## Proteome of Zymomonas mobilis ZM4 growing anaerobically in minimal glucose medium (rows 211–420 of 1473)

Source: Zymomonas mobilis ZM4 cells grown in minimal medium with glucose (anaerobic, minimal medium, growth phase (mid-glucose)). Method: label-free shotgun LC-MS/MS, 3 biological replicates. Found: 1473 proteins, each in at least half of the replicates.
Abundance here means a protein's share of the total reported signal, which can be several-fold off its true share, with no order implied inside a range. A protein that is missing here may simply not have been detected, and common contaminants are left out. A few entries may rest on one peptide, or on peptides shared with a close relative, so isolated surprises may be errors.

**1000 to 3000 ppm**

| Id | Protein id | Protein name |
| --- | --- | --- |
| adk | Q5NQ43 | Adenylate kinase |
| aroB | Q5NPY8 | 3-dehydroquinate synthase |
| clpP | Q5NNY8 | ATP-dependent Clp protease proteolytic subunit |
| frr | Q9X5F0 | Ribosome-recycling factor |
| leuC | Q5NRC5 | 3-isopropylmalate dehydratase large subunit |
| pdhB | O66113 | Pyruvate dehydrogenase E1 component subunit beta |
| pdxH | Q9RNP3 | Pyridoxine/pyridoxamine 5'-phosphate oxidase |
| rplR | Q5NQ49 | Large ribosomal subunit protein uL18 |
| rplT | Q5NMC1 | Large ribosomal subunit protein bL20 |
| serS | Q5NNV0 | Serine--tRNA ligase |
| thiG | Q5NPJ8 | Thiazole synthase |
| topA | Q9X3X7 | DNA topoisomerase 1 |
| ZMO0090 | ZMO0090 | Short-chain dehydrogenase/reductase SDR |
| ZMO0169 | ZMO0169 | Short-chain dehydrogenase/reductase SDR |
| ZMO0327 | ZMO0327 | Sulfurtransferase |
| ZMO0329 | ZMO0329 | Inositol-1-monophosphatase |
| ZMO0453 | ZMO0453 |  |
| ZMO0492 | ZMO0492 | Nitrogen regulatory protein P-II |
| ZMO0684 | ZMO0684 | CRISPR-associated protein, Csy3 family |
| ZMO0704 | ZMO0704 | AMP-dependent synthetase and ligase |
| ZMO0890 | ZMO0890 |  |
| ZMO1075 | ZMO1075 |  |
| ZMO1139 | ZMO1139 | Acetolactate synthase |
| ZMO1142 | ZMO1142 | Thioredoxin reductase |
| ZMO1147 | ZMO1147 | Outer membrane chaperone Skp (OmpH) |
| ZMO1167 | ZMO1167 | Peptidase S15 |
| ZMO1479 | ZMO1479 | Electron transfer flavoprotein subunit alpha |
| ZMO1488 | ZMO1488 |  |
| ZMO1715 | ZMO1715 | Biopolymer transport protein ExbD/TolR |
| ZMO1732 | ZMO1732 | Alkyl hydroperoxide reductase C |

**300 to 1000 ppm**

| Gene or accession | Name |
| --- | --- |
| accA | Acetyl-coenzyme A carboxylase carboxyl transferase subunit alpha |
| argB | Acetylglutamate kinase |
| argJ | Arginine biosynthesis bifunctional protein ArgJ |
| aroA | 3-phosphoshikimate 1-carboxyvinyltransferase |
| carA | Carbamoyl phosphate synthase small chain |
| cysD | Sulfate adenylyltransferase subunit 2 |
| cysS | Cysteine--tRNA ligase |
| dapA | 4-hydroxy-tetrahydrodipicolinate synthase |
| dapB | 4-hydroxy-tetrahydrodipicolinate reductase |
| ddl | D-alanine--D-alanine ligase |
| dxr | 1-deoxy-D-xylulose 5-phosphate reductoisomerase |
| dxs2 | 1-deoxy-D-xylulose-5-phosphate synthase 2 |
| fabZ | 3-hydroxyacyl-[acyl-carrier-protein] dehydratase FabZ |
| glf | Glucose facilitated diffusion protein |
| glmS | Glutamine--fructose-6-phosphate aminotransferase [isomerizing] |
| gltX1 | Glutamate--tRNA ligase 1 |
| glyQ | Glycine--tRNA ligase alpha subunit |
| greA | Transcription elongation factor GreA |
| hisA | 1-(5-phosphoribosyl)-5-[(5-phosphoribosylamino)methylideneamino] imidazole-4-carboxamide isomerase |
| hisC | Histidinol-phosphate aminotransferase |
| infC | Translation initiation factor IF-3 |
| lepA | Elongation factor 4 |
| leuD | 3-isopropylmalate dehydratase small subunit |
| lpd | Dihydrolipoyl dehydrogenase |
| lysA | Diaminopimelate decarboxylase |
| murA | UDP-N-acetylglucosamine 1-carboxyvinyltransferase |
| murB | UDP-N-acetylenolpyruvoylglucosamine reductase |
| murC | UDP-N-acetylmuramate--L-alanine ligase |
| obg | GTPase Obg |
| pdhA | Pyruvate dehydrogenase E1 component subunit alpha |
| pdhC | Dihydrolipoyllysine-residue acetyltransferase component of pyruvate dehydrogenase complex |
| pdxA | 4-hydroxythreonine-4-phosphate dehydrogenase |
| pdxJ | Pyridoxine 5'-phosphate synthase |
| pheS | Phenylalanine--tRNA ligase alpha subunit |
| phoC | Acid phosphatase |
| proA | Gamma-glutamyl phosphate reductase |
| purD | Phosphoribosylamine--glycine ligase |
| purQ | Phosphoribosylformylglycinamidine synthase subunit PurQ |
| pyrH | Uridylate kinase |
| recA | Protein RecA |
| rplU | Large ribosomal subunit protein bL21 |
| rpmA | Large ribosomal subunit protein bL27 |
| rpmG | Large ribosomal subunit protein bL33 |
| rpmI | Large ribosomal subunit protein bL35 |
| rpoZ | DNA-directed RNA polymerase subunit omega |
| rpsN | Small ribosomal subunit protein uS14 |
| rpsO | Small ribosomal subunit protein uS15 |
| rpsQ | Small ribosomal subunit protein uS17 |
| rpsR | Small ribosomal subunit protein bS18 |
| rpsT | Small ribosomal subunit protein bS20 |
| surE | 5'-nucleotidase SurE |
| thrB | Homoserine kinase |
| trpA | Tryptophan synthase alpha chain |
| ZMO0004 |  |
| ZMO0038 |  |
| ZMO0120 | Dihydroorotate dehydrogenase |
| ZMO0127 | S1/P1 nuclease |
| ZMO0142 | Pyridoxal phosphate homeostasis protein |
| ZMO0144 | L-aspartate oxidase |
| ZMO0145 | Peptidase M28 |
| ZMO0153 | Probable transcriptional regulatory protein ZMO0153 |
| ZMO0157 | D-isomer specific 2-hydroxyacid dehydrogenase NAD-binding protein |
| ZMO0176 | Transketolase |
| ZMO0188 | TonB-dependent siderophore receptor |
| ZMO0220 | Ferredoxin |
| ZMO0232 | RNA methyltransferase, TrmH family, group 3 |
| ZMO0251 | Endoribonuclease L-PSP |
| ZMO0257 | Two component transcriptional regulator, winged helix family |
| ZMO0278 | 3'-5' exonuclease |
| ZMO0318 | Short-chain dehydrogenase/reductase SDR |
| ZMO0332 |  |
| ZMO0344 | Peptidase U62 modulator of DNA gyrase |
| ZMO0355 |  |
| ZMO0409 |  |
| ZMO0423 | FeS assembly protein SufB |
| ZMO0427 | Cysteine desulfurase |
| ZMO0435 | 17 kDa surface antigen |
| ZMO0449 | Ancillary SecYEG translocon subunit/Cell division coordinator CpoB TPR domain-containing protein |
| ZMO0452 | Pyrrolo-quinoline quinone |
| ZMO0468 |  |
| ZMO0475 | Riboflavin synthase |
| ZMO0491 | Peptidase M24 |
| ZMO0499 | Penicillin-binding protein, 1A family |
| ZMO0560 | Aminotransferase class I and II |
| ZMO0567 |  |
| ZMO0576 | Pseudouridine synthase |
| ZMO0582 | tetrahydrofolate synthase |
| ZMO0629 | Flagellin |
| ZMO0635 | Flagellar motor switch protein FliG |
| ZMO0657 | Arginine/ornithine succinyltransferase subunit |
| ZMO0669 |  |
| ZMO0671 |  |
| ZMO0693 | OsmC family protein |
| ZMO0712 |  |
| ZMO0740 | CsbD family protein |
| ZMO0748 | Cysteine synthase |
| ZMO0756 | TPR repeat-containing protein |
| ZMO0792 | Dihydroorotase |
| ZMO0794 | Prolyl oligopeptidase |
| ZMO0797 | Short-chain dehydrogenase/reductase SDR |
| ZMO0806 | Leucyl aminopeptidase |
| ZMO0819 | UDP-glucose 6-dehydrogenase |
| ZMO0827 |  |
| ZMO0844 | Sporulation domain protein |
| ZMO0855 | Polyprenyl synthetase |
| ZMO0857 | Cytoplasmic protein |
| ZMO0911 | Polysaccharide export protein |
| ZMO0965 | Efflux pump membrane protein |
| ZMO0987 |  |
| ZMO0992 | Peptidase S10 serine carboxypeptidase |
| ZMO0994 | Late embryogenesis abundant protein |
| ZMO1009 | SapC family protein |
| ZMO1025 | Anaerobic ribonucleoside-triphosphate reductase |
| ZMO1039 | Ribonucleoside-diphosphate reductase |
| ZMO1040 | TonB-dependent receptor |
| ZMO1047 | Phosphate-binding protein PstS |
| ZMO1089 | serine-type D-Ala-D-Ala carboxypeptidase |
| ZMO1107 | Transcriptional regulator, AsnC family |
| ZMO1124 | Two component, sigma54 specific, transcriptional regulator, Fis family |
| ZMO1133 | Carbonic anhydrase |
| ZMO1135 | Peptidase U62 modulator of DNA gyrase |
| ZMO1140 | Acetolactate synthase small subunit |
| ZMO1180 |  |
| ZMO1184 | Electron transfer flavoprotein-ubiquinone oxidoreductase |
| ZMO1214 | DEAD-box ATP-dependent RNA helicase RhpA |
| ZMO1223 | Malonyl CoA-acyl carrier protein transacylase |
| ZMO1251 | DUF3617 family protein |
| ZMO1264 | Mandelate racemase/muconate lactonizing protein |
| ZMO1270 | 8-amino-7-oxononanoate synthase |
| ZMO1291 | Peptidase S10 serine carboxypeptidase |
| ZMO1300 | Uncharacterized protein |
| ZMO1312 | Parvulin-like PPIase |
| ZMO1344 | Aldo/keto reductase |
| ZMO1348 |  |
| ZMO1369 | Agmatine deiminase |
| ZMO1388 | Glutathione hydrolase proenzyme |
| ZMO1409 | Inositol monophosphatase |
| ZMO1412 | Transcriptional regulator, MucR family |
| ZMO1415 | Scaffold protein Nfu/NifU |
| ZMO1423 | Peptidase M16 domain protein |
| ZMO1442 | Glucosamine inositolphosphorylceramide transferase 1 N-terminal domain-containing protein |
| ZMO1475 | TonB-dependent receptor plug |
| ZMO1480 | Electron transfer flavoprotein subunit beta |
| ZMO1507 |  |
| ZMO1508 |  |
| ZMO1511 | DUF4167 domain-containing protein |
| ZMO1518 | Inositol monophosphatase |
| ZMO1529 | Efflux transporter, RND family, MFP subunit |
| ZMO1542 | Single-stranded DNA-binding protein |
| ZMO1544 | Cobaltochelatase subunit CobS |
| ZMO1640 |  |
| ZMO1657 | Tol-pal system protein YbgF |
| ZMO1659 |  |
| ZMO1686 | tRNA synthetase class II (G H P and S) |
| ZMO1689 | Dihydroorotase, multifunctional complex type |
| ZMO1707 |  |
| ZMO1722 | S-(hydroxymethyl)glutathione dehydrogenase |
| ZMO1733 | Transcriptional regulator, LysR family |
| ZMO1754 | Aldehyde Dehydrogenase |
| ZMO1757 | Gluconokinase |
| ZMO1763 | Uncharacterized protein |
| ZMO1764 | ErfK/YbiS/YcfS/YnhG family protein |
| ZMO1767 | UTP--glucose-1-phosphate uridylyltransferase |
| ZMO1842 | FAD:protein FMN transferase |
| ZMO1866 | Beta-lactamase domain protein |
| ZMO1871 |  |
| ZMO1879 | Delta-aminolevulinic acid dehydratase |
| ZMO1885 | NADH:flavin oxidoreductase/NADH oxidase |
| ZMO1895 | PfkB domain protein |
| ZMO1897 |  |
| ZMO1899 |  |
| ZMO1925 | Peptidase U32 |
| ZMO1927 | Signal peptide peptidase SppA, 67K type |
| ZMO1934 | N-6 DNA methylase |
| ZMO1955 | malate dehydrogenase (oxaloacetate-decarboxylating) |
| ZMO1959 | Apolipoprotein A1/A4/E |
| ZMO1963 | Citrate synthase |
| ZMO1993 | Alcohol dehydrogenase GroES domain protein |
| ZMO2015 | ComF family protein |
| ZMOp32x023 |  |